## CMK1, Protein kinase, Candida albicans

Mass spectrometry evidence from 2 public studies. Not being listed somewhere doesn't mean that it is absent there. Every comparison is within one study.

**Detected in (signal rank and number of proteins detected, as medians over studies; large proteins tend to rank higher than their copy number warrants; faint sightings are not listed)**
cultured cells [rank 2200 of 3400 (2 studies, 2100 to 2300)]

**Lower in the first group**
Lee medium vs YNB minimal medium [Candida albicans SC5314 cells]: 4.6x (n=4)
Spider medium vs YNB minimal medium [Candida albicans SC5314 cells]: 8.5x (n=4)